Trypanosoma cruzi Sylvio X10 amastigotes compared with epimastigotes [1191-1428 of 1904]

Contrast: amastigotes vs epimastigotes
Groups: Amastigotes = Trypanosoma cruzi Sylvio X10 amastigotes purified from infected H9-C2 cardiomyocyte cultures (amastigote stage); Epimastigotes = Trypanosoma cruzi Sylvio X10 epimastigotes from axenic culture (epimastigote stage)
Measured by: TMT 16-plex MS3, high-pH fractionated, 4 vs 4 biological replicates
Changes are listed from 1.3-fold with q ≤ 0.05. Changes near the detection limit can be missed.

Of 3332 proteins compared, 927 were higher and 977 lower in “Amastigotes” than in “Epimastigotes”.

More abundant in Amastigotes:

| Gene | Description | Factor | Consistent replicates | q |
| --- | --- | --- | --- | --- |
| C4B63_39g311 | Nucleoporin | 2× | 4/4 | 0.0009 |
| TCDM_04969 | CNH domain-containing protein | 2× | 4/4 | 0.001 |
| C3747_133g40 | Tubulin beta chain | 1.9× | 4/4 | 0.0007 |
| TCDM_07669 | Mitogen-activated protein kinase | 1.9× | 4/4 | 0.006 |
| TCDM_00457 | Uncharacterized protein | 1.9× | 4/4 | 0.0002 |
| C4B63_16g272 | Centrosomal protein of 162 kDa | 1.9× | 4/4 | 0.002 |
| C4B63_51g86 | C2 domain-containing protein | 1.9× | 4/4 | 0.03 |
| TCDM_06202 | Fatty acyl CoA synthetase 2 | 1.9× | 4/4 | 0.005 |
| C4B63_119g39 | Putative retrotransposon hot spot (RHS) protein | 1.9× | 4/4 | 0.0008 |
| A0A2R4KLT3 | Prolyl endopeptidase | 1.9× | 4/4 | 0.001 |
| TCDM_04619 | BAR domain-containing protein | 1.9× | 4/4 | 0.007 |
| TCDM_14392 | Mitochondrial RNA-binding protein 2 | 1.9× | 4/4 | 0.04 |
| Tc00.1047053504717.10 | Divalent cation tolerance protein, putative | 1.9× | 4/4 | 0.03 |
| C4B63_339g7 | N(6)-L-threonylcarbamoyladenine synthase | 1.9× | 4/4 | 0.0009 |
| C4B63_42g223 | TBC1 domain family member 23 | 1.9× | 4/4 | 0.002 |
| Tc00.1047053508409.40 | Intraflagellar transport protein B2 | 1.9× | 4/4 | 0.0002 |
| C3747_104g109 | MORN repeat-containing protein 1 | 1.9× | 4/4 | 0.0006 |
| TCDM_08367 | Glucose-regulated protein 78 | 1.9× | 4/4 | 0.005 |
| C4B63_4g233 | PhoD-like phosphatase metallophosphatase domain-containing protein | 1.9× | 4/4 | 0.005 |
| C4B63_51g842c | DNA/RNA-binding protein Alba-like domain-containing protein | 1.9× | 4/4 | 0.003 |
| C4B63_97g25 | EF-hand domain-containing protein | 1.9× | 4/4 | 0.01 |
| C4B63_24g218 | PQ loop repeat protein | 1.9× | 4/4 | 0.006 |
| TCDM_05764 | protein-synthesizing GTPase | 1.9× | 4/4 | 0.005 |
| Tc00.1047053510329.170 | Importin N-terminal domain-containing protein | 1.9× | 4/4 | 0.008 |
| C4B63_207g1 | Clathrin light chain | 1.9× | 4/4 | 0.003 |
| C4B63_40g112 | Uncharacterized protein | 1.9× | 4/4 | 0.03 |
| TCDM_09440 | Poly(A) export protein | 1.9× | 4/4 | 0.004 |
| TCDM_00143 | Uncharacterized protein | 1.9× | 4/4 | 0.002 |
| C4B63_4g128 | Flagellum attachment zone protein 9 | 1.9× | 4/4 | 0.003 |
| C4B63_52g40 | Putative immunodominant antigen | 1.9× | 4/4 | 0.0003 |
| TCDM_14444 | Vesicle-associated membrane protein | 1.9× | 4/4 | 0.004 |
| C4B63_2g740 | Replication factor A protein 3 | 1.9× | 4/4 | 0.02 |
| C4B63_41g240 | Bromo domain-containing protein | 1.9× | 4/4 | 0.004 |
| C4B63_7g81 | Twinfilin | 1.9× | 4/4 | 0.003 |
| TCDM_08151 | Uncharacterized protein | 1.9× | 4/4 | 0.002 |
| C4B63_46g53 | Uncharacterized protein | 1.9× | 4/4 | 0.0002 |
| C4B63_2g85 | Autophagy-related protein 24 | 1.9× | 4/4 | 0.001 |
| TCDM_14496 | Bromo domain-containing protein | 1.9× | 4/4 | 0.004 |
| C4B63_28g81 | Uncharacterized protein | 1.9× | 4/4 | 0.0003 |
| TCDM_03151 | Proliferating cell nuclear antigen | 1.9× | 4/4 | 0.01 |
| C4B63_13g258 | Protein MEMO1 | 1.9× | 4/4 | 0.001 |
| TCDM_01574 | Nucleoporin | 1.9× | 4/4 | 0.0001 |
| C3747_47g242 | Putative oxidoreductase | 1.9× | 4/4 | 0.0006 |
| C4B63_2g823 | short-chain 2-methylacyl-CoA dehydrogenase | 1.9× | 4/4 | 0.003 |
| C3747_168g405c | Uncharacterized protein | 1.9× | 4/4 | 0.02 |
| TCDM_07459 | Cilia- and flagella-associated protein 52 | 1.9× | 4/4 | 0.02 |
| TCDM_00949 | Trans-sialidase | 1.9× | 4/4 | 0.01 |
| C4B63_143g33 | Putative inorganic polyphosphate/ATP-NAD kinase | 1.9× | 4/4 | 0.003 |
| C3747_228g14 | Putative heat shock protein 110 | 1.9× | 4/4 | 0.003 |
| C4B63_7g254 | Nucleoside diphosphate kinase 3 | 1.9× | 4/4 | 0.01 |
| C4B63_2g22 | Nucleoporin | 1.9× | 4/4 | 0.0004 |
| C4B63_40g18 | oxoglutarate dehydrogenase (succinyl-transferring) | 1.9× | 4/4 | 0.0004 |
| TCDM_05969 | Beta-adaptin | 1.9× | 4/4 | 0.0007 |
| C4B63_4g258 | proline--tRNA ligase | 1.9× | 4/4 | 0.0003 |
| TCDM_05902 | PX domain-containing protein | 1.9× | 4/4 | 0.001 |
| C3747_28g19 | valine--tRNA ligase | 1.9× | 4/4 | 0.008 |
| Tc00.1047053508723.24 | J domain-containing protein | 1.9× | 4/4 | 0.03 |
| Tc00.1047053506977.90 | Proteasome regulatory non-ATPase subunit 5, putative | 1.9× | 4/4 | 0.003 |
| TCDM_05053 | ATP-dependent zinc metallopeptidase | 1.9× | 4/4 | 0.0001 |
| C4B63_20g302 | Putative Flagellar attachment zone protein 1 | 1.9× | 4/4 | 0.0005 |
| Tc00.1047053510525.20 | Large ribosomal subunit protein uL22c | 1.9× | 4/4 | 0.004 |
| Tc00.1047053507667.11 | GPI ethanolamine phosphate transferase 3 | 1.8× | 4/4 | 0.003 |
| C3747_44g138 | inositol-polyphosphate 5-phosphatase | 1.8× | 4/4 | 0.009 |
| TCDM_05985 | Nucleoporin | 1.8× | 4/4 | 0.0007 |
| GMPR | GMP reductase | 1.8× | 4/4 | 0.0002 |
| ECC02_004300 | Mitochondrial DNA polymerase I protein B | 1.8× | 4/4 | 0.01 |
| C4B63_28g29 | Uncharacterized protein | 1.8× | 4/4 | 0.05 |
| Tc00.1047053504557.60 | Phytanoyl-CoA dioxygenase | 1.8× | 4/4 | 0.008 |
| TCDM_10054 | Uncharacterized protein | 1.8× | 4/4 | 0.002 |
| Tc00.1047053510743.90 | CCHC-type domain-containing protein | 1.8× | 4/4 | 0.01 |
| TCDM_02643 | AMP-activated protein kinase glycogen-binding domain-containing protein | 1.8× | 4/4 | 0.0001 |
| C4B63_7g318 | Peroxisomal ATPase PEX1 | 1.8× | 4/4 | 0.005 |
| Tc00.1047053509553.30 | Ribonuclease mar1, putative | 1.8× | 4/4 | 0.03 |
| TCDM_08797 | Uncharacterized protein | 1.8× | 4/4 | 0.001 |
| TCDM_10094 | Nucleoporin NSP1-like C-terminal domain-containing protein | 1.8× | 4/4 | 0.001 |
| Tcc1l8.3 | Putative proteasome regulatory ATPase subunit 3 | 1.8× | 4/4 | 0.0006 |
| TCDM_00258 | Ubiquitin carboxyl-terminal hydrolase | 1.8× | 4/4 | 0.0004 |
| Tc00.1047053506945.30 | CAS/CSE/importin domain protein, putative | 1.8× | 4/4 | 0.002 |
| Tc00.1047053504147.160 | ADP-ribosylation factor-like protein, putative | 1.8× | 4/4 | 0.02 |
| TCDM_10532 | Symplekin C-terminal domain-containing protein | 1.8× | 4/4 | 0.002 |
| C4B63_4g324 | Aconitate hydratase | 1.8× | 4/4 | 0.0008 |
| C4B63_13g310 | 3-oxoacyl-[acyl-carrier-protein] reductase | 1.8× | 4/4 | 0.03 |
| Tc00.1047053510491.20 | Dynein light chain, putative | 1.8× | 4/4 | 0.01 |
| C4B63_31g100 | WW domain-containing protein | 1.8× | 4/4 | 0.0003 |
| TCDM_06407 | Acyl-CoA dehydrogenase | 1.8× | 4/4 | 0.0003 |
| C4B63_69g26 | mannosyl-glycoprotein endo-beta-N-acetylglucosaminidase | 1.8× | 4/4 | 0.005 |
| Tc00.1047053509911.90 | Peptidase, putative | 1.8× | 4/4 | 0.03 |
| C4B63_22g95 | Probable Zinc-ribbon domain-containing protein | 1.8× | 4/4 | 0.02 |
| TCDM_14134 | Anamorsin C-terminal domain-containing protein | 1.8× | 4/4 | 0.005 |
| Tc00.1047053509003.40 | Calpain-like cysteine peptidase, putative | 1.8× | 3/3 | 0.02 |
| C4B63_19g275 | Putative 2-oxoglutarate dehydrogenase subunit | 1.8× | 4/4 | 0.0002 |
| C4B63_10g515 | Intraflagellar transport protein 27 | 1.8× | 4/4 | 0.001 |
| C3747_130g27 | Uncharacterized protein | 1.8× | 3/3 | 0.05 |
| TCDM_02978 | Histone H1 | 1.8× | 4/4 | 0.006 |
| Q26973 | Tubulin alpha chain | 1.8× | 4/4 | 0.001 |
| C4B63_16g273 | Putative cysteine proteinase | 1.8× | 4/4 | 0.006 |
| TCDM_13772 | Uncharacterized protein | 1.8× | 3/3 | 0.04 |
| C3747_71g117 | Putative replication factor C, subunit 3 | 1.8× | 4/4 | 0.03 |
| C4B63_17g282 | SPRY domain-containing protein | 1.8× | 4/4 | 0.01 |
| TCDM_14196 | Transmembrane protein | 1.8× | 4/4 | 0.0003 |
| C4B63_21g106 | FLA1-binding protein | 1.8× | 4/4 | 0.008 |
| C4B63_20g19 | Uncharacterized protein | 1.8× | 4/4 | 0.002 |
| TCDM_07969 | Kinesin | 1.8× | 4/4 | 0.001 |
| C3747_112g80 | Putative inositol/phosphatidylinositol phosphatase | 1.8× | 4/4 | 0.02 |
| TCDM_06144 | Uncharacterized protein | 1.8× | 4/4 | 0.02 |
| C4B63_44g129 | PPM-type phosphatase domain-containing protein | 1.7× | 4/4 | 0.01 |
| C4B63_170g15 | Aminopeptidase | 1.7× | 4/4 | 0.001 |
| TCDM_00584 | Phosphatidylinositol-4-phosphate 5-kinase | 1.7× | 4/4 | 0.05 |
| TCDM_04302 | Carnitine/choline acetyltransferase | 1.7× | 4/4 | 0.0004 |
| C3747_42g157 | mitogen-activated protein kinase kinase | 1.7× | 4/4 | 0.006 |
| TCDM_03084 | Inositol-1-monophosphatase | 1.7× | 4/4 | 0.02 |
| C4B63_12g253 | Putative GTP-binding protein | 1.7× | 4/4 | 0.006 |
| ECC02_007535 | Guide RNA-binding protein of 21 kDa | 1.7× | 4/4 | 0.002 |
| TCDM_02907 | Uncharacterized protein | 1.7× | 4/4 | 0.03 |
| TCDM_06028 | Peptidase S54 rhomboid domain-containing protein | 1.7× | 4/4 | 0.008 |
| C3747_192g40 | Serine/threonine-protein phosphatase | 1.7× | 4/4 | 0.002 |
| C4B63_2g302 | Proteasome subunit alpha type | 1.7× | 4/4 | 0.001 |
| C3747_252g6 | TerD domain-containing protein | 1.7× | 4/4 | 0.02 |
| mpx | thioredoxin-dependent peroxiredoxin | 1.7× | 4/4 | 0.0003 |

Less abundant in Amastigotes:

| Gene name | Protein name | Factor | Consistent replicates | q |
| --- | --- | --- | --- | --- |
| TCDM_00414 | Cilia- and flagella-associated protein 58 central coiled coil domain-containing protein | 2.1× | 3/3 | 0.04 |
| C3747_73g169 | Putative TPR-repeat-containing chaperone protein DNAJ | 2.1× | 4/4 | 0.003 |
| MOQ_008458 | Paraflagellar rod component | 2.1× | 4/4 | 0.008 |
| C4B63_184g39 | Putative heat shock protein DNAJ | 2.1× | 4/4 | 0.006 |
| C3747_104g131 | S-adenosylmethionine synthase | 2.1× | 4/4 | 0.005 |
| Tc00.1047053511281.59 | Signal recognition particle subunit SRP19 | 2.1× | 4/4 | 0.0007 |
| TCDM_04768 | dihydrolipoyllysine-residue acetyltransferase | 2.1× | 3/3 | 0.01 |
| C4B63_47g83 | Putative nuclear cap binding complex subunit CBP110 | 2.1× | 3/3 | 0.03 |
| TCDM_07007 | Uncharacterized protein | 2.1× | 4/4 | 0.002 |
| TCDM_14276 | DoxX | 2.1× | 4/4 | 0.005 |
| C3747_105g771c | Putative 40S ribosomal protein S33 | 2.1× | 3/3 | 0.007 |
| C3747_63g37 | Putative ribosomal protein L3 | 2.1× | 4/4 | 0.0004 |
| MOQ_005266 | E3 ubiquitin-protein ligase | 2.1× | 3/3 | 0.006 |
| C4B63_38g189 | Putative trans-sialidase, Group II | 2.1× | 4/4 | 0.03 |
| ECC02_001381 | Cystathione gamma lyase | 2.1× | 3/3 | 0.02 |
| C4B63_119g34 | Putative retrotransposon hot spot (RHS) protein | 2.1× | 3/3 | 0.009 |
| C4B63_79g1 | Putative R27-2 protein | 2.1× | 4/4 | 0.004 |
| C4B63_233g5 | Pru domain-containing protein | 2.1× | 3/3 | 0.007 |
| TCDM_07382 | Mucin-associated surface protein (MASP) | 2.1× | 4/4 | 0.03 |
| C4B63_120g70 | Putative Peptide chain release factor 1, mitochondrial | 2.1× | 4/4 | 0.005 |
| C4B63_57g123 | Uncharacterized protein | 2.1× | 4/4 | 0.001 |
| TCDM_04464 | RNA guanylyltransferase | 2.1× | 4/4 | 0.0007 |
| Tc00.1047053508303.4 | E2 ubiquitin-conjugating enzyme | 2.1× | 4/4 | 0.02 |
| C4B63_42g187 | Uncharacterized protein | 2.1× | 4/4 | 0.004 |
| Tc00.1047053510187.240 | SAM-dependent MTase RsmB/NOP-type domain-containing protein | 2.1× | 4/4 | 0.007 |
| C4B63_63g15 | Ribosomal protein L1p/L10e family | 2.1× | 3/3 | 0.01 |
| C3747_106g25 | Putative eukaryotic translation initiation factor 1A | 2.1× | 4/4 | 0.001 |
| C3747_10g289 | Calmodulin | 2.1× | 3/3 | 0.02 |
| C4B63_4g201 | TOG domain-containing protein | 2.1× | 4/4 | 0.0002 |
| TCDM_10529 | 3,2-trans-enoyl-CoA isomerase | 2.1× | 4/4 | 0.003 |
| Tc00.1047053507129.10 | Actin 2, putative | 2.1× | 4/4 | 0.005 |
| C3747_61g192 | Putative monothiol glutaredoxin | 2.1× | 4/4 | 0.0006 |
| TCDM_01629 | Peroxisomal targeting signal type 2 receptor | 2.1× | 3/3 | 0.03 |
| Tc00.1047053511015.20 | Ribosomal protein S29, putative | 2.1× | 4/4 | 0.002 |
| TCDM_01587 | MYND-type domain-containing protein | 2.1× | 4/4 | 0.0008 |
| Tc00.1047053510741.180 | Probable eukaryotic initiation factor 4A | 2.1× | 4/4 | 0.0002 |
| C4B63_605g4 | Putative retrotransposon hot spot (RHS) protein | 2.1× | 3/3 | 0.005 |
| C3747_4g767 | Scaffold protein Nfu/NifU N-terminal domain-containing protein | 2.1× | 4/4 | 0.003 |
| C3747_140g34 | Uncharacterized protein | 2.1× | 4/4 | 0.0004 |
| TCDM_08061 | Vacuolar protein sorting-associated protein 13 DH-like domain-containing protein | 2× | 4/4 | 0.02 |
| C3747_22g330 | Putative proteasome regulatory ATPase subunit 1 | 2× | 4/4 | 0.001 |
| C3747_92g78 | Uncharacterized protein | 2× | 4/4 | 0.001 |
| MOQ_006563 | leucine--tRNA ligase | 2× | 4/4 | 0.0009 |
| C4B63_54g78 | Uncharacterized protein | 2× | 4/4 | 0.004 |
| C3747_152g81 | Putative agmatinase | 2× | 3/3 | 0.001 |
| C4B63_10g453 | Putative ABC transporter | 2× | 4/4 | 0.003 |
| C3747_33g123 | tRNA (adenine(58)-N(1))-methyltransferase non-catalytic subunit TRM6 | 2× | 3/3 | 0.02 |
| MOQ_006274 | Secretory carrier-associated membrane protein | 2× | 3/3 | 0.03 |
| Tc00.1047053510247.10 | R27-2 protein, putative | 2× | 4/4 | 0.005 |
| TCDM_07401 | RRM domain-containing protein | 2× | 4/4 | 0.005 |
| TCDM_06272 | 2-hydroxy-3-oxopropionate reductase | 2× | 4/4 | 0.003 |
| C3747_9g255 | Putative calpain-like cysteine peptidase | 2× | 3/3 | 0.004 |
| TCDM_06835 | Uncharacterized protein | 2× | 4/4 | 0.009 |
| C4B63_151g48 | Putative retrotransposon hot spot (RHS) protein | 2× | 4/4 | 0.0006 |
| C4B63_25g294 | Thioredoxin domain-containing protein | 2× | 4/4 | 0.0004 |
| TCDM_05158 | Uncharacterized protein | 2× | 3/3 | 0.01 |
| TCDM_04448 | Uncharacterized protein | 2× | 4/4 | 0.01 |
| Tc00.1047053510729.90 | Protein FAM184A/B N-terminal domain-containing protein | 2× | 3/3 | 0.01 |
| C3747_202g17 | Putative translation initiation factor EIF-2b alpha subunit | 2× | 4/4 | 0.003 |
| C3747_14g253 | Putative glycerol-3-phosphate acyltransferase | 2× | 3/3 | 0.02 |
| C4B63_32g21 | START domain-containing protein | 2× | 4/4 | 0.002 |
| C4B63_128g44 | Major vault protein | 2× | 4/4 | 4e-05 |
| Tc00.1047053506895.10 | Band 7 domain-containing protein | 2× | 4/4 | 0.002 |
| TCDM_08011 | acireductone dioxygenase (Fe(2+)-requiring) | 2× | 4/4 | 0.0001 |
| TCDM_02932 | NADH dehydrogenase | 2× | 4/4 | 0.002 |
| C4B63_18g838c | Putative 60S acidic ribosomal protein P2 beta (H6.4) | 2× | 4/4 | 0.001 |
| C3747_44g21 | Putative cytoplasmic translation machinery associated protein | 2× | 4/4 | 0.0006 |
| Tc00.1047053511517.60 | formate--tetrahydrofolate ligase | 2× | 3/3 | 0.009 |
| TCDM_14072 | Uncharacterized protein | 2× | 3/3 | 0.03 |
| TCDM_02172 | Replication factor C | 2× | 4/4 | 0.02 |
| C4B63_52g35 | RNA uridylyltransferase | 2× | 4/4 | 0.004 |
| ECC02_006502 | CCDC113/CCDC96 coiled-coil domain-containing protein | 2× | 3/3 | 0.05 |
| O00822 | Large ribosomal subunit protein eL28 | 2× | 4/4 | 0.004 |
| C3747_89g134 | Putative mitochondrial oligo U binding protein TBRGG1 | 2× | 4/4 | 0.0009 |
| C3747_99g670c | Putative 60S ribosomal protein L36 | 2× | 4/4 | 0.001 |
| Tc00.1047053509157.60 | 1-acyl-sn-glycerol-3-phosphate acyltransferase, putative | 2× | 4/4 | 0.009 |
| C4B63_32g268 | Putative lysophospholipase | 2× | 4/4 | 0.0005 |
| C4B63_112g33 | Putative haloacid dehalogenase hydrolase | 2× | 4/4 | 0.008 |
| C4B63_16g155 | Short-chain dehydrogenase | 2× | 4/4 | 0.0004 |
| C4B63_90g55 | Putative TPR-repeat protein | 2× | 3/3 | 0.005 |
| TCDM_14453 | Ribose 5-phosphate isomerase | 1.9× | 4/4 | 0.005 |
| C4B63_127g35 | Putative peptidase | 1.9× | 4/4 | 0.002 |
| C3747_73g19 | Putative RNA editing complex protein MP18 | 1.9× | 4/4 | 0.01 |
| C4B63_13g157 | Putative elongation factor 2 | 1.9× | 4/4 | 0.0007 |
| C3747_200g7 | Putative N-acetyltransferase complex ARD1 subunit | 1.9× | 4/4 | 0.0009 |
| C3747_9g373 | CCAAT-binding factor domain-containing protein | 1.9× | 4/4 | 0.02 |
| C4B63_17g45 | Putative kinesin | 1.9× | 4/4 | 0.008 |
| TCDM_03752 | Vacuolar transporter chaperone 4 | 1.9× | 4/4 | 0.005 |
| TCDM_14394 | Tim10-like domain-containing protein | 1.9× | 3/3 | 0.02 |
| Tc00.1047053506943.130 | Uncharacterized protein | 1.9× | 4/4 | 0.002 |
| C3747_45g160 | Eukaryotic translation initiation factor 3 30 kDa subunit | 1.9× | 4/4 | 0.009 |
| TCDM_13869 | MIF4G domain-containing protein | 1.9× | 2/2 | 0.02 |
| TCDM_05404 | Uncharacterized protein | 1.9× | 4/4 | 0.01 |
| TCDM_06491 | Fungal lipase-like domain-containing protein | 1.9× | 2/2 | 0.02 |
| C3747_18g355 | Putative ABC transporter | 1.9× | 4/4 | 0.0007 |
| TCDM_09034 | Uncharacterized protein | 1.9× | 4/4 | 0.008 |
| C4B63_111g29 | UBX domain-containing protein | 1.9× | 4/4 | 0.0007 |
| TCDM_00039 | Uncharacterized protein | 1.9× | 4/4 | 0.002 |
| C4B63_11g70 | Putative mitochondrial RNA binding complex 1 subunit | 1.9× | 4/4 | 0.002 |
| C4B63_61g24 | Putative FG-GAP repeat protein | 1.9× | 4/4 | 0.009 |
| TCDM_00752 | SUI1 domain-containing protein | 1.9× | 4/4 | 0.004 |
| ECC02_006460 | RRM domain-containing protein | 1.9× | 2/2 | 0.05 |
| C4B63_49g65 | Putative farnesyl pyrophosphate synthase | 1.9× | 4/4 | 0.0005 |
| Tc00.1047053509717.30 | Exportin-1/Importin-beta-like domain-containing protein | 1.9× | 4/4 | 0.03 |
| Tc00.1047053510817.60 | Lysine decarboxylase-like protein | 1.9× | 4/4 | 0.02 |
| ECC02_002246 | 3-oxo-5-alpha-steroid | 1.9× | 4/4 | 0.007 |
| C4B63_2g388 | Protein HGH1 homolog | 1.9× | 4/4 | 0.02 |
| C4B63_6g537 | Putative P27 protein | 1.9× | 4/4 | 0.0007 |
| TCDM_04169 | Prokaryotic-type class I peptide chain release factors domain-containing protein | 1.9× | 4/4 | 0.002 |
| C4B63_31g169 | VWFA domain-containing protein | 1.9× | 4/4 | 0.006 |
| C3747_366g24 | Putative 40S ribosomal protein S11 | 1.9× | 4/4 | 0.002 |
| C4B63_13g130 | ER membrane protein complex subunit 3 | 1.9× | 4/4 | 0.02 |
| TCDM_07237 | PFU domain-containing protein | 1.9× | 4/4 | 0.005 |
| Tc00.1047053509859.10 | BAR domain-containing protein | 1.9× | 4/4 | 0.01 |
| TCDM_02024 | SUI1 domain-containing protein | 1.9× | 4/4 | 0.003 |
| TCDM_05590 | Hypoxanthine-guanine phosphoribosyltransferase | 1.9× | 4/4 | 0.0004 |
| TCDM_04357 | Translation initiation factor | 1.9× | 4/4 | 0.001 |
| C4B63_76g32 | Putative guide RNA associated protein, GAP2 | 1.9× | 4/4 | 0.03 |
| C3747_20g46 | Putative TLP18.3, Psb32 and MOLO-1 founding proteins of phosphatase | 1.9× | 3/3 | 0.04 |